ADAMTS2 – A disintegrin and metalloproteinase with thrombospondin motifs 2, Homo sapiens

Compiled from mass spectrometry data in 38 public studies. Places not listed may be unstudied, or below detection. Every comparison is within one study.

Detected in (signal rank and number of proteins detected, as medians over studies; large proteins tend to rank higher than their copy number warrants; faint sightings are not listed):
amniotic fluid: no. 750 of 1700 (2 studies, 630 to 870)
cultured adipocytes: no. 1800 of 6000 (1 study)
cerebrospinal fluid: no. 840 of 1200 (2 studies, 620 to 1100)
urine: no. 1200 of 2500 (2 studies, 850 to 1600)
pleura: no. 2000 of 5500 (1 study)
lentoid bodies: no. 2600 of 8700 (1 study)
mesenchymal stem cells: no. 2400 of 6300 (1 study)
liver spheroids: no. 2700 of 5900 (1 study)
mesangial cells: no. 3300 of 6800 (1 study)
stem cell-derived cardiomyocyte aggregates: no. 2500 of 4000 (1 study)
iPSC-derived cardioids: no. 3000 of 4600 (1 study)
valve interstitial cells: no. 4400 of 7600 (1 study)
hepatic stellate cells: no. 4100 of 6400 (1 study)
midbrain organoids: no. 4200 of 6300 (1 study)
osteoblasts: no. 4500 of 7100 (1 study)
IMR-90 cells: no. 4700 of 7500 (1 study)
fibroblasts (Homo sapiens with Murine respirovirus): no. 4800 of 7300 (1 study)
iPSC-derived endothelial cells: no. 4600 of 6700 (1 study)
fibroblasts: no. 4900 of 7300 (1 study)
cholangiocytes: no. 5100 of 7500 (1 study)
head and neck squamous cell carcinoma tumor: no. 6300 of 9200 (1 study)
Merkel cell carcinoma xenograft tumor (Homo sapiens with Mus musculus): no. 7100 of 11000 (1 study)

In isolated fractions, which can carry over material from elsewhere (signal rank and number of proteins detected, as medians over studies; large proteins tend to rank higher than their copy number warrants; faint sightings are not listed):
pancreatic stellate cells, culture medium: no. 170 of 1100 (1 study)
bone marrow mesenchymal stromal cells, culture medium: no. 330 of 1900 (1 study)
stem cells from human exfoliated deciduous teeth, culture medium: no. 450 of 2100 (1 study)

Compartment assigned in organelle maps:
golgi apparatus (UniProt gives secreted and extracellular space): THP-1 cells

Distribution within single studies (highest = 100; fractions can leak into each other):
HCC1143 cells 100, BT-20 cells 81, MDA-MB-157 cells 68, HCC38 cells 64, down to T47D cells 37

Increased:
osteogenic induction for 14 days vs growth medium (day 0), control shRNA cells — human ASC/TERT1 adipose-derived mesenchymal stem cells carrying a control shRNA vector — 1.5x (n=3)
adipogenic differentiation (14 days) vs undifferentiated — human bone marrow-derived mesenchymal stromal cells expanded in culture — 4.3x (n=5)
embryoid body differentiation vs undifferentiated stem cells — embryoid bodies differentiated from human HS980 embryonic stem cells vs human HS980 embryonic stem cells — 1.4x (n=3)
CD44 siRNA knockdown vs control — human Hs578T breast cancer cells — 1.3x (n=3)
iPSC-derived endothelial cells (day 21) vs undifferentiated iPSCs — human iPSC-derived endothelial cells vs human induced pluripotent stem cells — quantified only in iEC (n=3)

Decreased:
narciclasine (24 h) vs DMSO — human HMC3 microglial cells — 3.4x (n=3)
Torin2 (24 h) vs DMSO — human HMC3 microglial cells — 3.3x (n=3)
Inflachromene (5 days) vs untreated — proliferative early-passage human IMR90 lung fibroblasts — 1.6x (n=3)
serum starvation (0.01% FBS, 1 day) vs complete medium — proliferative early-passage human IMR90 lung fibroblasts — 1.6x (n=3)
hydrogen peroxide (2 h, lysed 24 h later) vs untreated — proliferative early-passage human IMR90 lung fibroblasts — 1.9x (n=3)
iPSC 201B7 vs parental dermal fibroblasts — human induced pluripotent stem cells 201B7 vs human dermal fibroblasts HDF1388 in culture — quantified only in Fibroblasts (n=3)
10 µM TBBPA vs DMSO (8 days) — in vitro differentiated human SGBS adipocytes — 2.9x (n=4)
10 µM TCBPA vs DMSO (8 days) — in vitro differentiated human SGBS adipocytes — 2.6x (n=4)

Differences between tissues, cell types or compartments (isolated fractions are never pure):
amniotic mesenchymal stem cell medium vs amniotic epithelial cell medium — Homo sapiens culture medium — quantified only in hAMSC medium (n=3)
density fraction 7 (mitochondria-enriched EVs) vs fraction 4 (endo-lysosomal-enriched EVs) — extracellular vesicles isolated by density gradient from postmortem brain tissue of individuals with Alzheimer's disease — 3.1x lower (n=8)
subacromial bursa vs supraspinatus tendon — Homo sapiens — 4.1x lower (n=7)